**Dmel\CG6891 (Coactosin-like protein) in Drosophila melanogaster**

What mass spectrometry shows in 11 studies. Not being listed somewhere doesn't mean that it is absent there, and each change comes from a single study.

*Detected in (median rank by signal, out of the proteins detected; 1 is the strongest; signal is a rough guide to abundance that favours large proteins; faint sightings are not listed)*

prepupa — rank 310 of 6900 (1 study)
S2 cells (Drosophila melanogaster with Cricket paralysis virus) — rank 170 of 1400 (1 study)
S2 cells — rank 170 of 1400 (1 study)
larva — rank 950 of 5100 (2 studies, 660 to 1200)
flight muscle — rank 1200 of 2200 (1 study)
testis — rank 1900 of 5700 (1 study)
head — rank 2700 of 5300 (3 studies, 2000 to 3900)

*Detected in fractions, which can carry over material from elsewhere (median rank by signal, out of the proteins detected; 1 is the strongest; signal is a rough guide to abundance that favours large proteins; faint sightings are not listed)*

L2-4 cells, cytoplasm — rank 190 of 3300 (1 study)
L2-4 cells, membranes — rank 260 of 3900 (1 study)
L2-4 cells, soluble nuclear extract — rank 370 of 3800 (1 study)
L2-4 cells, chromatin — rank 370 of 3400 (1 study)

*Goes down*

dissected guts of adult male Drosophila melanogaster | P. entomophila infection (16 h) vs uninfected | 1.6× (n=5)
dissected guts of adult female Drosophila melanogaster | P. entomophila infection (16 h) vs uninfected | 2.3× (n=5)
whole third instar Drosophila melanogaster larvae | heterozygous atg2 mutation vs mtDNA mutator alone | 1.7× (n=4)

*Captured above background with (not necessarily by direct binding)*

streptavidin pull-downs of biotinylated proteins from Drosophila S2 cells | dSTING-MiniTurbo pull-down vs EGFP control | 2.1× (n=6)